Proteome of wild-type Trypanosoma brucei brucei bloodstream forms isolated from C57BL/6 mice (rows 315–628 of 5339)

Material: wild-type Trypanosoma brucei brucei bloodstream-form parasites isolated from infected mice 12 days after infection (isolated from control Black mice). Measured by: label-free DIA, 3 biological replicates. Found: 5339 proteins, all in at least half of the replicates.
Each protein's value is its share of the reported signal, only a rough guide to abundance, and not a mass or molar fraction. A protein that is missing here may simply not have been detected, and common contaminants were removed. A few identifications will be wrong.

| gene | protein name | matched species | share (%) |
| --- | --- | --- | --- |
| Tb927.3.1680 | Eukaryotic translation initiation factor 3 subunit F |  | 0.052 |
| Tb927.10.8040 | beta adaptin, putative |  | 0.051 |
| Tb927.8.7410 | calreticulin, putative |  | 0.051 |
| Tb927.6.3840 | reticulon domain protein |  | 0.051 |
| Ighv1-50 | Immunoglobulin heavy variable 1-50 | Mus musculus | 0.051 |
| Tb927.5.630 | acidic phosphatase, putative |  | 0.051 |
| Tb927.8.4780 | Flagellar Member 3 |  | 0.051 |
| Alb | Albumin | Mus musculus | 0.051 |
| Ahcy | Adenosylhomocysteinase | Mus musculus | 0.051 |
| Tb927.11.14190 | Tudor domain protein 1 |  | 0.051 |
| Tb927.8.2640 | ubiquitin-activating enzyme E1, putative |  | 0.051 |
| Tb927.11.740 | eukaryotic translation initiation factor 5A |  | 0.05 |
| Tb11.v5.0684 | eukaryotic translation initiation factor 5, putative |  | 0.05 |
| Tb927.11.1090 | calpain-like protein, putative |  | 0.05 |
| Tb927.9.8950 | CAAX prenyl protease 1, putative, metallo- peptidase, Clan M- Family M48 |  | 0.049 |
| Tb927.11.550 | Suppressor of clathrin deficiency 6, putative |  | 0.049 |
| Tb927.10.10280 | Microtubule-associated repetitive protein 2 |  | 0.049 |
| Tb927.1.2230 | small myristoylated protein 1-1, Small kinetoplastid calpain-related protein 1-6 | Trypanosoma brucei | 0.049 |
| Tb927.2.100 | retrotransposon hot spot protein 1 (RHS1), putative |  | 0.049 |
| Tb927.11.10240 | ATP-dependent protease subunit HslV |  | 0.048 |
| Ighv9-3 | Immunoglobulin heavy variable V9-3 | Mus musculus | 0.048 |
| Tb927.8.2030 | Posterior and Ventral Edge protein 1 |  | 0.048 |
| Tb927.11.8060 | SNARE associated Golgi protein, putative |  | 0.048 |
| Tb927.11.1980 | zinc finger protein ZC3H41 |  | 0.048 |
| Tb927.11.15370 | Importin subunit beta-4, putative |  | 0.048 |
| Tb927.2.6000 | glycosylphosphatidylinositol-specific phospholipase C |  | 0.048 |
| Tb927.2.510 | retrotransposon hot spot protein 4 (RHS4), putative |  | 0.048 |
| Tb927.9.11540 | posterior and ventral edge protein 2 |  | 0.047 |
| Tb927.10.11700 | guanylate kinase, putative |  | 0.047 |
| GSK3 | Glycogen synthase kinase 3 | Trypanosoma brucei | 0.047 |
| Tb927.11.9700 | transcription factor BTF3, putative |  | 0.047 |
| Tb927.11.4910 | predicted ankyrin repeat family protein |  | 0.047 |
| Hspa8 | Heat shock cognate 71 kDa protein | Mus musculus | 0.047 |
| Tb11.0290 | 40S ribosomal protein S14, putative, chrXI additional, unordered contigs |  | 0.047 |
| Tb11.v5.0228 | 75 kDa invariant surface glycoprotein, putative |  | 0.046 |
| Tb927.11.3240 | T-complex protein 1, zeta subunit, putative |  | 0.046 |
| Tb11.v5.0181 | 60S ribosomal protein L19, putative |  | 0.046 |
| Tb927.10.14160 | Aquaglyceroporin 3 |  | 0.046 |
| Tb927.10.1060 | T-complex protein 1, delta subunit, putative |  | 0.046 |
| Tb927.11.4900 | WD40/YVTN repeat-like-containing protein |  | 0.046 |
| Tb927.5.2570 | eukaryotic translation initiation factor 3 subunit b |  | 0.045 |
| Tb11.v5.0741 | EF-hand domain pair, putative |  | 0.045 |
| Tb927.11.15130 | DnaJ homolog, putative |  | 0.045 |
| Tb927.11.3730 | leucyl-tRNA synthetase, putative |  | 0.045 |
| Tb927.8.6750 | translationally controlled tumor protein (TCTP), putative |  | 0.044 |
| Tb927.7.4290 | Nuclear distribution protein C homolog |  | 0.044 |
| Tb927.5.1160 | Degradation arginine-rich protein for mis-folding, putative |  | 0.044 |
| Apom | Apolipoprotein M | Mus musculus | 0.044 |
| Tb927.11.9640 | glycyl-tRNA synthetase, putative |  | 0.044 |
| Tb927.3.930 | dynein heavy chain, putative |  | 0.044 |
| Tb927.5.3810 | orotidine-5-phosphate decarboxylase/orotate phosphoribosyltransferase, putative, OMPDCase-OPRTase, putative |  | 0.044 |
| Tb927.9.7520 | hypothetical protein, conserved |  | 0.044 |
| Tb927.11.1990 | arginyl-tRNA synthetase, putative |  | 0.044 |
| Tb927.7.7460 | ZC3H41-associated protein |  | 0.044 |
| Tb927.7.6090 | eukaryotic translation initiation factor 3 subunit a |  | 0.044 |
| Tb927.10.14180 | protein transport protein SEC13 |  | 0.043 |
| Tb927.5.1090 | threonyl-tRNA synthetase, putative |  | 0.043 |
| Tb927.5.3560 | vesicle-associated membrane protein, putative |  | 0.043 |
| Tb927.7.2340 | 40S ribosomal protein S15, putative |  | 0.043 |
| Tb927.10.11300 | paraflagellar rod component, putative |  | 0.043 |
| Tb927.9.10100 | SET domain protein 28 |  | 0.043 |
| Tb927.11.6180 | 60S ribosomal protein L28, putative |  | 0.043 |
| Tb927.10.14980 | intraflagellar transport protein 52 |  | 0.043 |
| Tb927.4.760 | AP-1 adapter complex gamma subunit, putative |  | 0.043 |
| Tb927.7.3450 | protein I/6 |  | 0.043 |
| Tb927.11.9860 | EF-hand domain pair, putative |  | 0.042 |
| Tb927.11.5000 | Dynein intermediate chain 1, axonemal |  | 0.042 |
| Tb927.11.9400 | hypothetical protein, conserved |  | 0.042 |
| Tb927.6.4320 | Protein of unknown function (DUF2817), putative |  | 0.042 |
| Tb927.3.3310 | 60S ribosomal protein L13, putative |  | 0.042 |
| Igkv8-30 | Immunoglobulin kappa chain variable 8-30 | Mus musculus | 0.042 |
| Tb927.1.180 | retrotransposon hot spot protein 1 (RHS1), putative | Trypanosoma brucei | 0.042 |
| Tb927.11.11475 | ribosomal protein S14p/S29e |  | 0.042 |
| Igkv6-25 | Immunoglobulin kappa chain variable 6-25 | Mus musculus | 0.042 |
| Apob | Apolipoprotein B-100 | Mus musculus | 0.042 |
| Tb927.11.4450 | ALBA-Domain Protein |  | 0.042 |
| Tb927.10.13630 | glucosidase, putative |  | 0.042 |
| Tb927.3.2100 | hypothetical protein, conserved |  | 0.042 |
| Tb927.9.11230 | calmodulin-like protein, putative, EF hand containing protein |  | 0.042 |
| Tb927.11.2540 | hypothetical protein, conserved |  | 0.042 |
| Tb927.4.3060 | hypothetical protein, conserved |  | 0.041 |
| Cfh | Complement factor H | Mus musculus | 0.041 |
| Tb927.9.9860 | 170 kDa glucose-regulated protein, putative |  | 0.041 |
| Tb927.8.1510 | ATP-dependent RNA helicase DBP2B, putative |  | 0.041 |
| Tb927.10.12890 | bifunctional aminoacyl-tRNA synthetase, putative |  | 0.041 |
| Tb927.11.12530 | Flagellum attachment zone protein 3 |  | 0.04 |
| Tb927.8.1170 | eukaryotic translation initiation factor 3 subunit h |  | 0.04 |
| Ighv1-76 | Immunoglobulin heavy variable 1-76 | Mus musculus | 0.04 |
| Tb927.10.7410 | succinyl-CoA ligase |  | 0.04 |
| Tb927.9.2520 | microtubule-associated protein |  | 0.04 |
| Tb927.3.3490 | High mobility group protein TDP1 |  | 0.04 |
| Tb927.9.7770 | spermidine synthase |  | 0.04 |
| Tb11.v5.0420 | hypothetical protein, conserved |  | 0.04 |
| Tb927.11.9610 | eukaryotic translation initiation factor 3 subunit i |  | 0.04 |
| Tb927.2.1180 | retrotransposon hot spot protein 3 (RHS3), putative |  | 0.04 |
| Tb927.10.14030 | hypothetical protein, conserved |  | 0.039 |
| Tb927.2.1560 | peptidyl-prolyl cis-trans isomerase, putative |  | 0.039 |
| Tb927.4.3630 | serine threonine-protein phosphatase PP1, putative |  | 0.039 |
| Tb927.10.5460 | 60S ribosomal protein L24, putative |  | 0.039 |
| Tb927.6.4370 | eukaryotic translation initiation factor 3 subunit d |  | 0.039 |
| Tb927.3.1590 | mitochondrial RNA binding complex 1 subunit |  | 0.039 |
| Saa2 | Serum amyloid A-2 protein | Mus musculus | 0.039 |
| Tb927.8.4210 | basal body component, putative |  | 0.039 |
| Tb927.3.5340 | Hsc70-interacting protein (Hip), putative |  | 0.038 |
| Tb927.8.2050 | GDP-mannose pyrophosphorylase |  | 0.038 |
| Tb927.11.11680 | 2-oxoglutarate dehydrogenase E2 component, putative |  | 0.038 |
| Tb927.5.2850 | radial spoke protein RSP2, putative |  | 0.038 |
| Tb927.10.5840 | translation elongation factor 1-beta, putative |  | 0.038 |
| Tb11.1220 | IQ calmodulin-binding protein | Trypanosoma brucei | 0.038 |
| Tb927.7.3980 | tc40 antigen-like, immunodominant antigen, putative |  | 0.038 |
| Tb927.2.4370 | trypanothione synthetase |  | 0.038 |
| Tb927.11.4210 | U-box domain containing protein, putative |  | 0.038 |
| Tb927.10.1590 | ribosomal protein L36, putative |  | 0.038 |
| Tb927.3.5090 | tryparedoxin 2, putative |  | 0.038 |
| Tb927.11.13250 | eukaryotic translation initiation factor 2 gamma, putative |  | 0.038 |
| Tb927.10.12680 | 60S ribosomal protein L34, putative |  | 0.037 |
| Tb927.10.14150 | EnigmRBP1 |  | 0.037 |
| Gc | Vitamin D-binding protein | Mus musculus | 0.037 |
| Tb927.3.2600 | ATP-dependent DEAD/H RNA helicase, putative |  | 0.037 |
| Tb927.9.5210 | glutaminyl-tRNA synthetase, putative |  | 0.037 |
| Tb927.5.2190 | META domain/Domain of unknown function (DUF1935), putative |  | 0.037 |
| Tb927.3.1380 | ATP synthase subunit beta, mitochondrial |  | 0.037 |
| Fetub | Fetuin-B | Mus musculus | 0.036 |
| PIFTC3 | Intraflagellar transport protein 56 homolog | Trypanosoma brucei | 0.036 |
| Tb927.10.2730 | START domain containing protein, putative |  | 0.036 |
| Tb927.5.1700 | replication Factor A 28 kDa subunit, putative |  | 0.036 |
| Tb927.7.2240 | hypothetical protein, conserved |  | 0.036 |
| Tb927.11.3030 | phosphoribosylpyrophosphate synthetase, putative |  | 0.036 |
| Tb11.0880 | chrXI additional, unordered contigs, 60S ribosomal protein L21e, putative | Trypanosoma brucei | 0.036 |
| Tb927.8.2070 | Present in the outer mitochondrial membrane proteome 39-1 |  | 0.036 |
| Tb927.11.2050 | 60S acidic ribosomal protein P0, putative |  | 0.036 |
| Tb927.8.1550 | paraflagellar rod component, putative |  | 0.036 |
| Tb927.4.2310 | asparaginyl-tRNA synthetase, putative |  | 0.036 |
| Tb927.7.7530 | receptor-type adenylate cyclase GRESAG 4, putative |  | 0.036 |
| Tb11.1380 | Cytoskeleton-associated protein 46 kDa | Trypanosoma brucei | 0.036 |
| Cfb | Complement factor B | Mus musculus | 0.036 |
| Tb927.11.11010 | microtubule inner protein MC1 |  | 0.036 |
| Tb927.3.5620 | Facilitates chromatin transcription complex subunit spt16, FACT complex subunit SPT16 |  | 0.036 |
| Tb927.10.6800 | developmentally regulated GTP-binding protein, putative |  | 0.035 |
| Tb927.4.2060 | Flagellum attachment zone protein 8 |  | 0.035 |
| Tb927.2.1210 | retrotransposon hot spot protein 4 (RHS4), putative |  | 0.035 |
| Tb927.9.4500 | heat shock protein, putative |  | 0.035 |
| Tb927.11.3220 | metacaspase |  | 0.035 |
| Tb927.10.12940 | predicted zinc finger protein |  | 0.035 |
| Tb927.11.12150 | flagellar pocket cytoskeletal protein bilbo1 |  | 0.035 |
| Tb927.9.7110 | GRAM domain containing protein, putative |  | 0.035 |
| Tb927.10.8020 | prolyl endopeptidase |  | 0.035 |
| Gsn | Gelsolin | Mus musculus | 0.035 |
| Tb927.8.4500 | Eukaryotic translation initiation factor 4 gamma 5 |  | 0.035 |
| Tb927.6.1770 | kinesin, putative |  | 0.035 |
| Tb927.5.3220 | signal peptidase type I, putative |  | 0.035 |
| Tb927.11.6160 | eukaryotic release factor 3, putative |  | 0.034 |
| Tb927.11.6590 | metallo-peptidase, Clan MF, Family M17 |  | 0.034 |
| Tb927.9.10010 | chaperone protein DnaJ, putative |  | 0.034 |
| Tb927.11.15020 | iron superoxide dismutase |  | 0.034 |
| Tb927.11.10025 | 60S ribosomal protein L29, putative |  | 0.034 |
| Tb927.11.12850 | oligopeptidase b |  | 0.034 |
| Tb927.11.1740 | intraflagellar transport protein 88 |  | 0.034 |
| Tb927.6.1570 | 2-hydroxy-3-oxopropionate reductase, putative |  | 0.034 |
| Tb927.6.4590 | glutamyl-tRNA synthetase, putative |  | 0.034 |
| Tb927.10.10360 | Microtubule-associated repetitive protein |  | 0.034 |
| Tb927.3.4000 | clathrin coat assembly protein ap19, putative |  | 0.034 |
| Tb927.9.9290 | polyadenylate-binding protein 1 |  | 0.034 |
| Tb927.11.3770 | Dpy-30 motif containing protein, putative |  | 0.034 |
| Tb927.1.2100 | Calpain-like protein 1.1 | Trypanosoma brucei | 0.033 |
| Tb927.5.1820 | 60S acidic ribosomal protein, putative |  | 0.033 |
| Tb927.10.170 | pseudouridine synthase, Cbf5p |  | 0.033 |
| Tb927.9.11000 | ras-related protein RAB7, putative |  | 0.033 |
| Igkv5-39 | Immunoglobulin kappa variable 5-39 | Mus musculus | 0.033 |
| Tb927.8.6110 | 3-hydroxy-3-methylglutaryl-CoA synthase, putative |  | 0.033 |
| Tb927.3.4680 | RAB GDP dissociation inhibitor alpha, putative |  | 0.033 |
| Tb05.5K5.130 | BAC from homologous region on chr5, paraflagellar rod component par4, putative | Trypanosoma brucei | 0.033 |
| Tb927.7.1920 | paraflagellar rod component, putative |  | 0.033 |
| Tb927.10.8930 | paraflagellar rod component, putative |  | 0.033 |
| Tb927.10.13710 | Activator of Hsp90 ATPase, N-terminal/Activator of Hsp90 ATPase homolog 1-like protein, putative |  | 0.033 |
| Tb927.7.7040 | methylthioadenosine phosphorylase, putative |  | 0.033 |
| Tb927.8.4890 | endoplasmic reticulum oxidoreductin, putative |  | 0.032 |
| Tb927.6.400 | peptidase M20/M25/M40, putative |  | 0.032 |
| Tb927.10.1170 | intraflagellar transport protein 172 |  | 0.032 |
| Tb927.11.14300 | Dynein intermediate chain, axonemal |  | 0.032 |
| Tb927.9.1810 | 60S ribosomal protein L35, putative |  | 0.032 |
| Tb927.11.3380 | Ran-binding protein 1, putative |  | 0.032 |
| Tb927.10.230 | proteasome subunit alpha type-5, putative |  | 0.032 |
| Tb927.10.2530 | adenylate kinase, putative |  | 0.032 |
| Qsox1 | Sulfhydryl oxidase 1 | Mus musculus | 0.032 |
| Tb927.4.2040 | DNA/RNA-binding protein Alba 3 |  | 0.032 |
| Tb927.4.870 | dynein heavy chain, putative |  | 0.032 |
| Tb927.5.2080 | GMP reductase |  | 0.032 |
| Tb927.1.1670 | ARM-like helical domain-containing protein | Trypanosoma brucei | 0.032 |
| Tb927.9.12510 | ATP-dependent DEAD/H RNA helicase, putative |  | 0.032 |
| Tb927.9.11470 | 60S ribosomal protein L28, 60S ribosomal protein L27a, 60S ribosomal protein L29 |  | 0.032 |
| Tb927.7.3630 | TPR-repeat-containing chaperone protein DNAJ, putative |  | 0.031 |
| Gpld1 | Phosphatidylinositol-glycan-specific phospholipase D | Mus musculus | 0.031 |
| Tb927.5.3120 | eukaryotic translation initiation factor 2 beta subunit, putative |  | 0.031 |
| Igkv2-109 | Immunoglobulin kappa variable 2-109 | Mus musculus | 0.031 |
| Tb927.10.12840 | mitochondrial carrier protein |  | 0.031 |
| Tb927.7.3620 | tyrosyl-tRNA synthetase |  | 0.031 |
| Tb927.10.12510 | P-type H+-ATPase, putative |  | 0.031 |
| Igkv12-46 | Immunoglobulin kappa variable 12-46 | Mus musculus | 0.031 |
| Tb927.8.1360 | Dynein heavy chain, N-terminal region 2, putative |  | 0.031 |
| Tb927.10.290 | proteasome alpha 2 subunit, putative |  | 0.031 |
| Tb927.11.15030 | small GTPase |  | 0.031 |
| Tb11.v5.0670 | retrotransposon hot spot (RHS) protein, putative |  | 0.031 |
| Tb927.6.1880 | aspartyl-tRNA synthetase, putative |  | 0.031 |
| Tb927.9.11030 | cAMP-dependent protein kinase catalytic subunit 2 |  | 0.031 |
| Tb927.11.16160 | ATP binding protein-like protein |  | 0.031 |
| Tb927.8.8150 | C2 domain containing protein, putative |  | 0.031 |
| Tb927.3.4750 | Aminopeptidase M1, putative |  | 0.031 |
| Tb927.10.1040 | serine peptidase, Clan SC, Family S10 |  | 0.031 |
| Tb927.6.5120 | 60S acidic ribosomal protein P2, putative |  | 0.031 |
| Tb927.4.360 | 1,2-Dihydroxy-3-keto-5-methylthiopentene dioxygenase, putative |  | 0.03 |
| Apcs | Serum amyloid P-component | Mus musculus | 0.03 |
| Tb927.8.3790 | paraflagellar rod component, putative |  | 0.03 |
| Tb927.3.5060 | Ankyrin repeats (many copies)/Ankyrin repeats (3 copies), putative |  | 0.03 |
| Tb11.v5.1057 | protein kinase, putative |  | 0.03 |
| Tb05.5K5.70 | nucleolar RNA helicase II, putative, BAC from homologous region on chr5, nucleolar RNA helicase Gu, putative |  | 0.03 |
| Tb927.8.2740 | mitochondrial RNA binding protein |  | 0.03 |
| Tb927.6.700 | alanyl-tRNA synthetase, putative |  | 0.03 |
| Tb927.10.7500 | fibrillarin |  | 0.03 |
| Tb11.v5.0231 | 75 kDa invariant surface glycoprotein, putative |  | 0.03 |
| Ighv14-1 | Immunoglobulin heavy variable 14-1 | Mus musculus | 0.03 |
| Tb927.11.7080 | acidocalcisomal pyrophosphatase |  | 0.03 |
| Tb927.3.780 | proteasome alpha 7 subunit |  | 0.03 |
| Tb927.5.1410 | 64 kDa invariant surface glycoprotein |  | 0.03 |
| Tb927.3.3690 | flagellar radial spoke protein-like, putative |  | 0.03 |
| Tb927.11.8200 | ribosomal protein S26, putative |  | 0.029 |
| Tb927.10.9250 | adenylyl cyclase-associated protein, putative |  | 0.029 |
| Tb927.7.3370 | Intraflagellar transport protein 74, putative |  | 0.029 |
| Tb927.4.1920 | GPI transamidase subunit 16, putative |  | 0.029 |
| Tb927.7.3180 | adaptor complex AP-1 medium subunit, putative, Mu-adaptin 1, putative |  | 0.029 |
| Tb927.10.9430 | phosphoribosylpyrophosphate synthetase, putative |  | 0.029 |
| Tb927.3.2230 | succinyl-CoA synthetase alpha subunit, putative |  | 0.029 |
| Tb927.10.12410 | hypothetical protein, conserved |  | 0.029 |
| Tb927.2.6050 | beta prime COP protein |  | 0.029 |
| Tb927.10.2640 | intraflagellar transport protein 81 |  | 0.029 |
| Tb927.10.5930 | NEK family Serine/threonine-protein kinase, putative |  | 0.029 |
| Tb11.v5.0394 | hypothetical protein, conserved |  | 0.028 |
| Tb927.2.400 | retrotransposon hot spot protein 2 (RHS2), putative |  | 0.028 |
| Tb11.v5.0742 | proteasome beta-1 subunit, putative |  | 0.028 |
| Tb927.11.4420 | hypothetical protein, conserved |  | 0.028 |
| Tb927.6.4020 | hypothetical protein, conserved |  | 0.028 |
| Tb927.6.2640 | importin alpha subunit, putative |  | 0.028 |
| Tb927.10.14780 | Canertinib-binding protein kinase 1 |  | 0.028 |
| Tb927.10.3260 | Long-chain-fatty-acid--CoA ligase 5 (EC 6.2.1.3) (Long-chain acyl-CoA synthetase 5) (LACS 5), putative |  | 0.028 |
| Tb927.11.1150 | radial spoke protein 3 |  | 0.028 |
| Tb927.1.2570 | coatomer beta subunit |  | 0.028 |
| Tb927.10.2370 | Lupus La protein homolog, putative |  | 0.028 |
| Tb927.11.16970 | protein phosphatase 4, putative |  | 0.028 |
| Tb927.9.8720 | fructose-1,6-bisphosphatase |  | 0.028 |
| Tb927.11.6370 | leucine-rich repeat protein (LRRP), putative |  | 0.028 |
| Tb927.11.760 | protein phosphatase 2C, putative |  | 0.028 |
| Tb927.10.13860 | GPI-anchor transamidase subunit 8 (GPI8) |  | 0.028 |
| Tb927.11.7350 | Histone H2B variant V |  | 0.028 |
| Tb927.9.4190 | fatty acyl CoA syntetase 1 |  | 0.028 |
| Tb927.9.5100 | cAMP-specific phosphodiesterase |  | 0.028 |
| Tb927.10.8540 | chaperone protein DnaJ, putative |  | 0.027 |
| Tb11.v5.0200 | proteasome beta 5 subunit, putative |  | 0.027 |
| Tb11.0360 | MSP-A, putative, chrXI additional, unordered contigs | Trypanosoma brucei | 0.027 |
| Tb927.10.15330 | CYTH domain containing protein, putative |  | 0.027 |
| Tb927.11.15910 | iron superoxide dismutase |  | 0.027 |
| Tb927.2.3030 | ATP-dependent Clp protease subunit, heat shock protein 78 (HSP78), putative |  | 0.027 |
| Tb927.2.2440 | proteasome regulatory non-ATPase subunit 6 |  | 0.027 |
| Tb927.11.14880 | Paraflagellar Rod Proteome Component 9, putative |  | 0.027 |
| Tb927.10.14010 | tubulin cofactor C domain-containing protein RP2 |  | 0.027 |
| Tb927.9.8990 | Ankyrin repeats (3 copies), putative |  | 0.027 |
| Tb927.6.4000 | small glutamine-rich tetratricopeptide repeat protein, putative |  | 0.027 |
| Tb927.11.16730 | dihydrolipoyl dehydrogenase |  | 0.027 |
| Tb927.8.6150 | 40S ribosomal protein S8, putative |  | 0.026 |
| Tb927.5.1300 | V-type proton ATPase subunit a, putative |  | 0.026 |
| Tb927.11.18850 | variant surface protein (VSG), putative |  | 0.026 |
| C1qb | Complement C1q subcomponent subunit B | Mus musculus | 0.026 |
| Tb927.11.10990 | methylthioribose-1-phosphate isomerase, putative |  | 0.026 |
| Tb927.11.3490 | hypothetical protein, conserved |  | 0.026 |
| Tb927.8.6240 | STOP axonemal protein |  | 0.026 |
| Tb927.6.2740 | pyridoxal kinase |  | 0.026 |
| Tb927.9.7550 | adenylosuccinate lyase, putative |  | 0.026 |
| Tb927.2.340 | retrotransposon hot spot protein 4 (RHS4), putative |  | 0.026 |
| Tb927.11.2690 | Succinyl-CoA:3-ketoacid coenzyme A transferase, mitochondrial |  | 0.026 |
| Tb927.10.3560 | Protein arginine N-methyltransferase 1, prozyme |  | 0.026 |
| Tb11.v5.0265 | Thioredoxin-like, putative |  | 0.026 |
| Tb11.v5.0256 | proteasome beta 3 subunit, putative |  | 0.026 |
| Psma5 | Proteasome subunit alpha type-5 | Mus musculus | 0.026 |
| Tb927.7.1130 | glutathione peroxidase-like 2, trypanothione/tryparedoxin dependent peroxidase 2 |  | 0.025 |
| Tb927.3.5520 | 26S proteasome regulatory non-ATPase subunit |  | 0.025 |
| Tb11.v5.0196 | Proteasome subunit A N-terminal signature/Proteasome subunit, putative |  | 0.025 |
| Tb927.7.6910 | Phosphatidylinositol 4-phosphate 5-kinase, putative |  | 0.025 |
| Tb927.11.2500 | Metallocarboxypeptidase 1 |  | 0.025 |
| Tb927.5.3450 | eukaryotic translation initiation factor eIF2A, putative |  | 0.025 |
| Tb927.10.14740 | hypothetical protein, conserved |  | 0.025 |
| Tb927.3.3190 | Serine/threonine-protein kinase NEK7, putative |  | 0.025 |
| Tb927.11.900 | isocitrate dehydrogenase, putative |  | 0.025 |
| Tb927.3.2900 | eukaryotic translation initiation factor 2 subunit alpha |  | 0.025 |
| Tb927.11.2360 | phenylalanyl-tRNA synthetase (beta subunit), putative |  | 0.025 |
| Saa1 | Serum amyloid A-1 protein | Mus musculus | 0.025 |
| Tb927.11.7707 | Tctex-1 family, putative |  | 0.025 |
| Tb927.10.650 | Component of motile flagella 17 |  | 0.025 |
| Tb927.3.2890 | radial spoke protein RSP10, putative |  | 0.025 |
| Tb11.v5.0468 | alpha tubulin, putative |  | 0.024 |
| Tb11.v5.0655 | trypanosome RHS family, putative |  | 0.024 |
| Tb927.8.4770 | small GTP-binding protein Rab18 |  | 0.024 |
| Tb927.4.560 | Cytoplasmic dynein 2 heavy chain (DYNC2H1), putative | Trypanosoma brucei | 0.024 |
| Tb927.3.1110 | Putative intraflagellar transport protein A1 |  | 0.024 |
| Tb927.10.15720 | proteasome regulatory non-ATP-ase subunit 9 |  | 0.024 |
| Tb927.10.1510 | CCR4-NOT transcription complex subunit 1 |  | 0.024 |
| Tb11.v5.0172 | hypothetical protein, conserved |  | 0.024 |
| Tb927.11.4480 | Flagellar radial spoke protein 4/6 |  | 0.024 |
| Tb927.10.3370 | 60S acidic ribosomal protein P2, putative |  | 0.024 |
| Tb927.10.2810 | hypothetical protein, conserved |  | 0.024 |
| Tb927.10.7690 | Component of motile flagella 4 |  | 0.024 |
| Tb927.10.14390 | FACT complex subunit POB3 |  | 0.024 |
| Tb927.6.2550 | RNA-binding protein, putative |  | 0.024 |
| Tb927.11.2470 | metallo-peptidase, Clan MF, Family M17 |  | 0.024 |
| Tb927.5.3820 | aspartate carbamoyltransferase, putative |  | 0.024 |
| Tb927.11.4860 | Ring finger domain containing protein, putative |  | 0.024 |